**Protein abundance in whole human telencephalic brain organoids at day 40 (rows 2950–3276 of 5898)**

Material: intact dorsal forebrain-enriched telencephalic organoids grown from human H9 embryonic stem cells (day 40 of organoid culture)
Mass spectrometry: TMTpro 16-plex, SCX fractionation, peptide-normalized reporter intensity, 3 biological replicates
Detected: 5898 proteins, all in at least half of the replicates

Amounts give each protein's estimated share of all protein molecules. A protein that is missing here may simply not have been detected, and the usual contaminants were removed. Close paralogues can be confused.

| rank | gene | description | share (ppm) |
| --- | --- | --- | --- |
| 2950 | YES1 | Tyrosine-protein kinase Yes | 78 |
| 2951 | TENM4 | Teneurin-4 | 78 |
| 2952 | SPIN1 | Spindlin-1 | 78 |
| 2953 | PLPPR3 | Phospholipid phosphatase-related protein type 3 | 78 |
| 2954 | DUS3L | tRNA-dihydrouridine(47) synthase [NAD(P)(+)]-like | 78 |
| 2955 | SLC35B2 | Adenosine 3'-phospho 5'-phosphosulfate transporter 1 | 78 |
| 2956 | MED4 | Mediator of RNA polymerase II transcription subunit 4 | 78 |
| 2957 | WBP4 | WW domain-binding protein 4 | 78 |
| 2958 | WDR47 | WD repeat-containing protein 47 | 78 |
| 2959 | GRWD1 | Glutamate-rich WD repeat-containing protein 1 | 77 |
| 2960 | XPOT | Exportin-T | 77 |
| 2961 | VPS72 | Vacuolar protein sorting-associated protein 72 homolog | 77 |
| 2962 | CPSF2 | Cleavage and polyadenylation specificity factor subunit 2 | 77 |
| 2963 | CXorf38 | Uncharacterized protein CXorf38 | 77 |
| 2964 | IAH1 | Isoamyl acetate-hydrolyzing esterase 1 homolog | 77 |
| 2965 | GOLM2 | Protein GOLM2 | 77 |
| 2966 | METTL16 | RNA N(6)-adenosine-methyltransferase METTL16 | 77 |
| 2967 | CCDC93 | Coiled-coil domain-containing protein 93 | 77 |
| 2968 | IGFBPL1 | Insulin-like growth factor-binding protein-like 1 | 77 |
| 2969 | RRM2 | Ribonucleoside-diphosphate reductase subunit M2 | 77 |
| 2970 | PITRM1 | Presequence protease, mitochondrial | 77 |
| 2971 | CLPB | Mitochondrial disaggregase | 77 |
| 2972 | FN3KRP | Ketosamine-3-kinase | 77 |
| 2973 | KDM4A | Lysine-specific demethylase 4A | 77 |
| 2974 | EXTL2 | Exostosin-like 2 | 77 |
| 2975 | GCLC | Glutamate--cysteine ligase catalytic subunit | 77 |
| 2976 | DDX24 | ATP-dependent RNA helicase DDX24 | 77 |
| 2977 | CRBN | Protein cereblon | 77 |
| 2978 | UNK | RING finger protein unkempt homolog | 77 |
| 2979 | DERL1 | Derlin-1 | 77 |
| 2980 | BCAM | Basal cell adhesion molecule | 77 |
| 2981 | DOLPP1 | Dolichyldiphosphatase 1 | 77 |
| 2982 | SYN1 | Synapsin-1 | 77 |
| 2983 | RFTN1 | Raftlin | 77 |
| 2984 | PANX1 | Pannexin-1 | 77 |
| 2985 | ZC3H11A | Zinc finger CCCH domain-containing protein 11A | 77 |
| 2986 | SUPT6H | Transcription elongation factor SPT6 | 77 |
| 2987 | UBXN6 | UBX domain-containing protein 6 | 77 |
| 2988 | NUDCD1 | NudC domain-containing protein 1 | 77 |
| 2989 | BYSL | Bystin | 77 |
| 2990 | IQSEC1 | IQ motif and SEC7 domain-containing protein 1 | 77 |
| 2991 | NDUFB11 | NADH dehydrogenase [ubiquinone] 1 beta subcomplex subunit 11, mitochondrial | 76 |
| 2992 | WDR41 | WD repeat-containing protein 41 | 76 |
| 2993 | SSR1 | Translocon-associated protein subunit alpha | 76 |
| 2994 | IPO8 | Importin-8 | 76 |
| 2995 | CSTF1 | Cleavage stimulation factor subunit 1 | 76 |
| 2996 | FAM171A2 | Protein FAM171A2 | 76 |
| 2997 | AAK1 | AP2-associated protein kinase 1 | 76 |
| 2998 | PML | Protein PML | 76 |
| 2999 | CTSC | Dipeptidyl peptidase 1 | 76 |
| 3000 | GDAP1L1 | Ganglioside-induced differentiation-associated protein 1-like 1 | 76 |
| 3001 | MAPK7 | Mitogen-activated protein kinase 7 | 76 |
| 3002 | DCP2 | m7GpppN-mRNA hydrolase | 76 |
| 3003 | GATM | Glycine amidinotransferase, mitochondrial | 76 |
| 3004 | POFUT2 | GDP-fucose protein O-fucosyltransferase 2 | 76 |
| 3005 | TMED5 | Transmembrane emp24 domain-containing protein 5 | 76 |
| 3006 | FTSJ3 | pre-rRNA 2'-O-ribose RNA methyltransferase FTSJ3 | 76 |
| 3007 | BRD4 | Bromodomain-containing protein 4 | 76 |
| 3008 | MTPAP | Poly(A) RNA polymerase, mitochondrial | 76 |
| 3009 | LIPG | Endothelial lipase | 76 |
| 3010 | SRPRA | Signal recognition particle receptor subunit alpha | 76 |
| 3011 | SFRP2 | Secreted frizzled-related protein 2 | 76 |
| 3012 | ACACA | Acetyl-CoA carboxylase 1 | 76 |
| 3013 | NUP188 | Nucleoporin NUP188 | 76 |
| 3014 | GAMT | Guanidinoacetate N-methyltransferase | 76 |
| 3015 | ATXN2 | Ataxin-2 | 76 |
| 3016 | CCDC50 | Coiled-coil domain-containing protein 50 | 75 |
| 3017 | KCTD15 | BTB/POZ domain-containing protein KCTD15 | 75 |
| 3018 | RABL6 | Rab-like protein 6 | 75 |
| 3019 | BUD23 | 18S rRNA (guanine-N(7))-methyltransferase | 75 |
| 3020 | GTF3C3 | General transcription factor 3C polypeptide 3 | 75 |
| 3021 | SLC30A9 | Proton-coupled zinc antiporter SLC30A9, mitochondrial | 75 |
| 3022 | DCAF1 | DDB1- and CUL4-associated factor 1 | 75 |
| 3023 | TMEM126A | Transmembrane protein 126A | 75 |
| 3024 | GPC6 | Glypican-6 | 75 |
| 3025 | TIMM21 | Mitochondrial import inner membrane translocase subunit Tim21 | 75 |
| 3026 | CMTM4 | CKLF-like MARVEL transmembrane domain-containing protein 4 | 75 |
| 3027 | NUP58 | Nucleoporin p58/p45 | 75 |
| 3028 | ELAC2 | Zinc phosphodiesterase ELAC protein 2 | 75 |
| 3029 | TRIM3 | Tripartite motif-containing protein 3 | 75 |
| 3030 | CBX8 | Chromobox protein homolog 8 | 75 |
| 3031 | EVL | Ena/VASP-like protein | 75 |
| 3032 | BORCS5 | BLOC-1-related complex subunit 5 | 75 |
| 3033 | DCC | Netrin receptor DCC | 75 |
| 3034 | NSD2 | Histone-lysine N-methyltransferase NSD2 | 75 |
| 3035 | EXOSC3 | Exosome complex component RRP40 | 75 |
| 3036 | SMARCA1 | SWI/SNF-related matrix-associated actin-dependent regulator of chromatin subfamily A member 1 | 75 |
| 3037 | RAB28 | Ras-related protein Rab-28 | 75 |
| 3038 | WASF3 | Actin-binding protein WASF3 | 75 |
| 3039 | TRIP10 | Cdc42-interacting protein 4 | 75 |
| 3040 | GTF2B | Transcription initiation factor IIB | 75 |
| 3041 | TOX4 | TOX high mobility group box family member 4 | 75 |
| 3042 | GEMIN5 | Gem-associated protein 5 | 74 |
| 3043 | SLC4A1AP | Kanadaptin | 74 |
| 3044 | ODR4 | Protein odr-4 homolog | 74 |
| 3045 | ANKRD28 | Serine/threonine-protein phosphatase 6 regulatory ankyrin repeat subunit A | 74 |
| 3046 | TBCK | TBC domain-containing protein kinase-like protein | 74 |
| 3047 | UCKL1 | Uridine-cytidine kinase-like 1 | 74 |
| 3048 | SRR | Serine racemase | 74 |
| 3049 | POLR2C | DNA-directed RNA polymerase II subunit RPB3 | 74 |
| 3050 | PAK1IP1 | p21-activated protein kinase-interacting protein 1 | 74 |
| 3051 | CHD1L | Chromodomain-helicase-DNA-binding protein 1-like | 74 |
| 3052 | KIF21B | Kinesin-like protein KIF21B | 74 |
| 3053 | PTGES2 | Prostaglandin E synthase 2 | 74 |
| 3054 | FXN | Frataxin, mitochondrial | 74 |
| 3055 | MAP2K7 | Dual specificity mitogen-activated protein kinase kinase 7 | 74 |
| 3056 | FOXK2 | Forkhead box protein K2 | 74 |
| 3057 | EMC3 | ER membrane protein complex subunit 3 | 74 |
| 3058 | ELP3 | Elongator complex protein 3 | 74 |
| 3059 | MCM4 | DNA replication licensing factor MCM4 | 74 |
| 3060 | RUFY1 | RUN and FYVE domain-containing protein 1 | 74 |
| 3061 | LPL | Lipoprotein lipase | 74 |
| 3062 | ECHDC1 | Ethylmalonyl-CoA decarboxylase | 74 |
| 3063 | MSI2 | RNA-binding protein Musashi homolog 2 | 74 |
| 3064 | MOB2 | MOB kinase activator 2 | 74 |
| 3065 | CAAP1 | Caspase activity and apoptosis inhibitor 1 | 74 |
| 3066 | NOC3L | Nucleolar complex protein 3 homolog | 74 |
| 3067 | AGO2 | Protein argonaute-2 | 74 |
| 3068 | PPP1CC | Serine/threonine-protein phosphatase PP1-gamma catalytic subunit | 74 |
| 3069 | NBAS | NBAS subunit of NRZ tethering complex | 74 |
| 3070 | BID | BH3-interacting domain death agonist | 74 |
| 3071 | STAG1 | Cohesin subunit SA-1 | 74 |
| 3072 | TSR1 | Pre-rRNA-processing protein TSR1 homolog | 74 |
| 3073 | REM2 | GTP-binding protein REM 2 | 73 |
| 3074 | ARMCX1 | Armadillo repeat-containing X-linked protein 1 | 73 |
| 3075 | IBA57 | Iron-sulfur cluster assembly factor IBA57, mitochondrial | 73 |
| 3076 | PTPN23 | Tyrosine-protein phosphatase non-receptor type 23 | 73 |
| 3077 | NPM3 | Nucleoplasmin-3 | 73 |
| 3078 | IGBP1 | Immunoglobulin-binding protein 1 | 73 |
| 3079 | EHMT2 | Histone-lysine N-methyltransferase EHMT2 | 73 |
| 3080 | SHMT1 | Serine hydroxymethyltransferase, cytosolic | 73 |
| 3081 | KHDRBS2 | KH domain-containing, RNA-binding, signal transduction-associated protein 2 | 73 |
| 3082 | GBF1 | Golgi-specific brefeldin A-resistance guanine nucleotide exchange factor 1 | 73 |
| 3083 | RPTOR | Regulatory-associated protein of mTOR | 73 |
| 3084 | KIAA0930 | Uncharacterized protein KIAA0930 | 73 |
| 3085 | VTI1B | Vesicle transport through interaction with t-SNAREs homolog 1B | 73 |
| 3086 | MEX3A | RNA-binding protein MEX3A | 73 |
| 3087 | MMS19 | MMS19 nucleotide excision repair protein homolog | 73 |
| 3088 | MRPS18A | Large ribosomal subunit protein mL66 | 73 |
| 3089 | ZNF24 | Zinc finger protein 24 | 73 |
| 3090 | ABHD12 | Lysophosphatidylserine lipase ABHD12 | 73 |
| 3091 | ZSCAN18 | Zinc finger and SCAN domain-containing protein 18 | 73 |
| 3092 | KIAA0513 | Uncharacterized protein KIAA0513 | 72 |
| 3093 | STX5 | Syntaxin-5 | 72 |
| 3094 | H6PD | GDH/6PGL endoplasmic bifunctional protein | 72 |
| 3095 | GBA1 | Lysosomal acid glucosylceramidase | 72 |
| 3096 | UQCR10 | Cytochrome b-c1 complex subunit 9 | 72 |
| 3097 | TPM2 | Tropomyosin beta chain | 72 |
| 3098 | UFSP2 | Ufm1-specific protease 2 | 72 |
| 3099 | CPOX | Oxygen-dependent coproporphyrinogen-III oxidase, mitochondrial | 72 |
| 3100 | COG6 | Conserved oligomeric Golgi complex subunit 6 | 72 |
| 3101 | CTNND2 | Catenin delta-2 | 72 |
| 3102 | CKMT1A | Creatine kinase U-type, mitochondrial | 72 |
| 3103 | GJA1 | Gap junction alpha-1 protein | 72 |
| 3104 | TARS2 | Threonine--tRNA ligase, mitochondrial | 72 |
| 3105 | RBM27 | RNA-binding protein 27 | 72 |
| 3106 | MRPS16 | Small ribosomal subunit protein bS16m | 72 |
| 3107 | GFAP | Glial fibrillary acidic protein | 72 |
| 3108 | MAX | Protein max | 72 |
| 3109 | C8orf82 | UPF0598 protein C8orf82 | 72 |
| 3110 | AKT1 | RAC-alpha serine/threonine-protein kinase | 72 |
| 3111 | ZNF579 | Zinc finger protein 579 | 72 |
| 3112 | SPC25 | Kinetochore protein Spc25 | 72 |
| 3113 | SYN3 | Synapsin-3 | 72 |
| 3114 | MAP4K5 | Mitogen-activated protein kinase kinase kinase kinase 5 | 72 |
| 3115 | STK4 | Serine/threonine-protein kinase 4 | 72 |
| 3116 | SORT1 | Sortilin | 72 |
| 3117 | PTGFRN | Prostaglandin F2 receptor negative regulator | 72 |
| 3118 | EFNB3 | Ephrin-B3 | 72 |
| 3119 | RPP30 | Ribonuclease P protein subunit p30 | 72 |
| 3120 | LYPLAL1 | Lysophospholipase-like protein 1 | 72 |
| 3121 | GMDS | GDP-mannose 4,6 dehydratase | 72 |
| 3122 | MMTAG2 | Multiple myeloma tumor-associated protein 2 | 72 |
| 3123 | DYRK1A | Dual specificity tyrosine-phosphorylation-regulated kinase 1A | 72 |
| 3124 | HTT | Huntingtin | 71 |
| 3125 | HELLS | Lymphoid-specific helicase | 71 |
| 3126 | SUPV3L1 | ATP-dependent RNA helicase SUPV3L1, mitochondrial | 71 |
| 3127 | ATCAY | Caytaxin | 71 |
| 3128 | MICAL1 | [F-actin]-monooxygenase MICAL1 | 71 |
| 3129 | SCAF1 | Splicing factor, arginine/serine-rich 19 | 71 |
| 3130 | SPRYD4 | SPRY domain-containing protein 4 | 71 |
| 3131 | MCAM | Cell surface glycoprotein MUC18 | 71 |
| 3132 | FNBP4 | Formin-binding protein 4 | 71 |
| 3133 | PRKCE | Protein kinase C epsilon type | 71 |
| 3134 | PPM1E | Protein phosphatase 1E | 71 |
| 3135 | PAQR4 | Progestin and adipoQ receptor family member 4 | 71 |
| 3136 | SELENOF | Selenoprotein F | 71 |
| 3137 | CCNL1 | Cyclin-L1 | 71 |
| 3138 | ZNF512B | Zinc finger protein 512B | 71 |
| 3139 | FAH | Fumarylacetoacetase | 71 |
| 3140 | CHD2 | Chromodomain-helicase-DNA-binding protein 2 | 71 |
| 3141 | YJU2 | Splicing factor YJU2 | 71 |
| 3142 | CAMK4 | Calcium/calmodulin-dependent protein kinase type IV | 71 |
| 3143 | TSTD1 | Thiosulfate:glutathione sulfurtransferase | 71 |
| 3144 | PACS2 | Phosphofurin acidic cluster sorting protein 2 | 71 |
| 3145 | METTL13 | eEF1A lysine and N-terminal methyltransferase | 71 |
| 3146 | MLF2 | Myeloid leukemia factor 2 | 71 |
| 3147 | NCAN | Neurocan core protein | 71 |
| 3148 | RAB3A | Ras-related protein Rab-3A | 71 |
| 3149 | SKIC3 | Superkiller complex protein 3 | 70 |
| 3150 | DLG4 | Disks large homolog 4 | 70 |
| 3151 | SEPTIN6 | Septin-6 | 70 |
| 3152 | TCAF1 | TRPM8 channel-associated factor 1 | 70 |
| 3153 | ZNF280C | Zinc finger protein 280C | 70 |
| 3154 | XRCC4 | DNA repair protein XRCC4 | 70 |
| 3155 | GSDME | Gasdermin-E | 70 |
| 3156 | HS1BP3 | HCLS1-binding protein 3 | 70 |
| 3157 | LAGE3 | EKC/KEOPS complex subunit LAGE3 | 70 |
| 3158 | CSTF2T | Cleavage stimulation factor subunit 2 tau variant | 70 |
| 3159 | DDX50 | ATP-dependent RNA helicase DDX50 | 70 |
| 3160 | VPS33A | Vacuolar protein sorting-associated protein 33A | 70 |
| 3161 | UNC45A | Protein unc-45 homolog A | 70 |
| 3162 | FAM210B | Protein FAM210B, mitochondrial | 70 |
| 3163 | MRPL30 | Large ribosomal subunit protein uL30m | 70 |
| 3164 | PNN | Pinin | 70 |
| 3165 | PTPRZ1 | Receptor-type tyrosine-protein phosphatase zeta | 70 |
| 3166 | SAMD1 | Sterile alpha motif domain-containing protein 1 | 70 |
| 3167 | CCDC91 | Coiled-coil domain-containing protein 91 | 70 |
| 3168 | NKIRAS1 | NF-kappa-B inhibitor-interacting Ras-like protein 1 | 70 |
| 3169 | RABL2B | Rab-like protein 2B | 70 |
| 3170 | MRPS14 | Small ribosomal subunit protein uS14m | 70 |
| 3171 | IPO11 | Importin-11 | 70 |
| 3172 | USP8 | Ubiquitin carboxyl-terminal hydrolase 8 | 70 |
| 3173 | MRPL40 | Large ribosomal subunit protein mL40 | 70 |
| 3174 | PUM1 | Pumilio homolog 1 | 70 |
| 3175 | GARS1 | Glycine--tRNA ligase | 70 |
| 3176 | PDE2A | cGMP-dependent 3',5'-cyclic phosphodiesterase | 69 |
| 3177 | PDXDC1 | Pyridoxal-dependent decarboxylase domain-containing protein 1 | 69 |
| 3178 | SPOUT1 | 28S rRNA (uridine-N(3))-methyltransferase | 69 |
| 3179 | KIF11 | Kinesin-like protein KIF11 | 69 |
| 3180 | ADGRG1 | Adhesion G-protein coupled receptor G1 | 69 |
| 3181 | ATPAF2 | ATP synthase mitochondrial F1 complex assembly factor 2 | 69 |
| 3182 | PPAN | Suppressor of SWI4 1 homolog | 69 |
| 3183 | TRMT6 | tRNA (adenine(58)-N(1))-methyltransferase non-catalytic subunit TRM6 | 69 |
| 3184 | PLSCR3 | Phospholipid scramblase 3 | 69 |
| 3185 | TMEM192 | Transmembrane protein 192 | 69 |
| 3186 | RBSN | Rabenosyn-5 | 69 |
| 3187 | CIAO3 | Cytosolic iron-sulfur assembly component 3 | 69 |
| 3188 | MAGED4 | Melanoma-associated antigen D4 | 69 |
| 3189 | CEP43 | Centrosomal protein 43 | 69 |
| 3190 | PSD3 | PH and SEC7 domain-containing protein 3 | 69 |
| 3191 | ZCRB1 | Zinc finger CCHC-type and RNA-binding motif-containing protein 1 | 69 |
| 3192 | NAV1 | Neuron navigator 1 | 69 |
| 3193 | RAP2A | Ras-related protein Rap-2a | 69 |
| 3194 | DNASE2 | Deoxyribonuclease-2-alpha | 69 |
| 3195 | TCEAL2 | Transcription elongation factor A protein-like 2 | 68 |
| 3196 | MPRIP | Myosin phosphatase Rho-interacting protein | 68 |
| 3197 | PLXNA2 | Plexin-A2 | 68 |
| 3198 | CAPN2 | Calpain-2 catalytic subunit | 68 |
| 3199 | LAMA1 | Laminin subunit alpha-1 | 68 |
| 3200 | DCUN1D3 | DCN1-like protein 3 | 68 |
| 3201 | NIPBL | Nipped-B-like protein | 68 |
| 3202 | ELMO2 | Engulfment and cell motility protein 2 | 68 |
| 3203 | CAST | Calpastatin | 68 |
| 3204 | TIMM10 | Mitochondrial import inner membrane translocase subunit Tim10 | 68 |
| 3205 | SESTD1 | SEC14 domain and spectrin repeat-containing protein 1 | 68 |
| 3206 | MBOAT2 | Membrane-bound glycerophospholipid O-acyltransferase 2 | 68 |
| 3207 | ZMYND8 | MYND-type zinc finger-containing chromatin reader ZMYND8 | 68 |
| 3208 | RRAGC | Ras-related GTP-binding protein C | 68 |
| 3209 | RANBP9 | Ran-binding protein 9 | 68 |
| 3210 | BAD | Bcl2-associated agonist of cell death | 68 |
| 3211 | PIP5K1C | Phosphatidylinositol 4-phosphate 5-kinase type-1 gamma | 68 |
| 3212 | BRF1 | Transcription factor IIIB 90 kDa subunit | 68 |
| 3213 | ACOX1 | Peroxisomal acyl-coenzyme A oxidase 1 | 68 |
| 3214 | DAG1 | Dystroglycan 1 | 68 |
| 3215 | CMSS1 | Protein CMSS1 | 68 |
| 3216 | KBTBD11 | Kelch repeat and BTB domain-containing protein 11 | 68 |
| 3217 | JAM2 | Junctional adhesion molecule B | 68 |
| 3218 | MIF4GD | MIF4G domain-containing protein | 68 |
| 3219 | PXN | Paxillin | 68 |
| 3220 | SLC35F6 | Solute carrier family 35 member F6 | 68 |
| 3221 | SEC24C | Protein transport protein Sec24C | 68 |
| 3222 | RAB23 | Ras-related protein Rab-23 | 68 |
| 3223 | SEPTIN10 | Septin-10 | 68 |
| 3224 | FAM118B | Protein FAM118B | 67 |
| 3225 | NRF1 | Nuclear respiratory factor 1 | 67 |
| 3226 | SNUPN | Snurportin-1 | 67 |
| 3227 | FAM120A | Constitutive coactivator of PPAR-gamma-like protein 1 | 67 |
| 3228 | OSBPL8 | Oxysterol-binding protein-related protein 8 | 67 |
| 3229 | METTL5 | rRNA N(6)-adenosine-methyltransferase METTL5 | 67 |
| 3230 | MARK3 | MAP/microtubule affinity-regulating kinase 3 | 67 |
| 3231 | BRMS1L | Breast cancer metastasis-suppressor 1-like protein | 67 |
| 3232 | DIRAS2 | GTP-binding protein Di-Ras2 | 67 |
| 3233 | GGT7 | Glutathione hydrolase 7 | 67 |
| 3234 | TOP2B | DNA topoisomerase 2-beta | 67 |
| 3235 | WDR70 | WD repeat-containing protein 70 | 67 |
| 3236 | NUF2 | Kinetochore protein Nuf2 | 67 |
| 3237 | CLSTN1 | Calsyntenin-1 | 67 |
| 3238 | TRIP12 | E3 ubiquitin-protein ligase TRIP12 | 67 |
| 3239 | LSAMP | Limbic system-associated membrane protein | 67 |
| 3240 | SH3GL2 | Endophilin-A1 | 67 |
| 3241 | MPHOSPH8 | M-phase phosphoprotein 8 | 67 |
| 3242 | AP3M1 | AP-3 complex subunit mu-1 | 67 |
| 3243 | LINGO1 | Leucine-rich repeat and immunoglobulin-like domain-containing nogo receptor-interacting protein 1 | 67 |
| 3244 | QTRT1 | Queuine tRNA-ribosyltransferase catalytic subunit 1 | 66 |
| 3245 | TAF5 | Transcription initiation factor TFIID subunit 5 | 66 |
| 3246 | RSBN1 | Lysine-specific demethylase 9 | 66 |
| 3247 | UTP11 | Probable U3 small nucleolar RNA-associated protein 11 | 66 |
| 3248 | ARK2N | Protein ARK2N | 66 |
| 3249 | AACS | Acetoacetyl-CoA synthetase | 66 |
| 3250 | KNOP1 | Lysine-rich nucleolar protein 1 | 66 |
| 3251 | EYA3 | Protein phosphatase EYA3 | 66 |
| 3252 | USP24 | Ubiquitin carboxyl-terminal hydrolase 24 | 66 |
| 3253 | CHEK2 | Serine/threonine-protein kinase Chk2 | 66 |
| 3254 | DARS2 | Aspartate--tRNA ligase, mitochondrial | 66 |
| 3255 | GAS1 | Growth arrest-specific protein 1 | 66 |
| 3256 | TMEM205 | Transmembrane protein 205 | 66 |
| 3257 | RBM33 | RNA-binding protein 33 | 66 |
| 3258 | DPAGT1 | UDP-N-acetylglucosamine--dolichyl-phosphate N-acetylglucosaminephosphotransferase | 66 |
| 3259 | STXBP6 | Syntaxin-binding protein 6 | 66 |
| 3260 | GPSM1 | G-protein-signaling modulator 1 | 66 |
| 3261 | KIF1A | Kinesin-like protein KIF1A | 66 |
| 3262 | PCID2 | PCI domain-containing protein 2 | 66 |
| 3263 | ARL6IP6 | ADP-ribosylation factor-like protein 6-interacting protein 6 | 66 |
| 3264 | MRPL44 | Large ribosomal subunit protein mL44 | 66 |
| 3265 | VPS16 | Vacuolar protein sorting-associated protein 16 homolog | 66 |
| 3266 | CCNB1 | G2/mitotic-specific cyclin-B1 | 66 |
| 3267 | GLTP | Glycolipid transfer protein | 66 |
| 3268 | BCL2L1 | Bcl-2-like protein 1 | 66 |
| 3269 | ATG5 | Autophagy protein 5 | 65 |
| 3270 | ATP2B1 | Plasma membrane calcium-transporting ATPase 1 | 65 |
| 3271 | GGPS1 | Geranylgeranyl pyrophosphate synthase | 65 |
| 3272 | RPS6KA1 | Ribosomal protein S6 kinase alpha-1 | 65 |
| 3273 | FGF2 | Fibroblast growth factor 2 | 65 |
| 3274 | SMOC1 | SPARC-related modular calcium-binding protein 1 | 65 |
| 3275 | CHAF1B | Chromatin assembly factor 1 subunit B | 65 |
| 3276 | SOX11 | Transcription factor SOX-11 | 65 |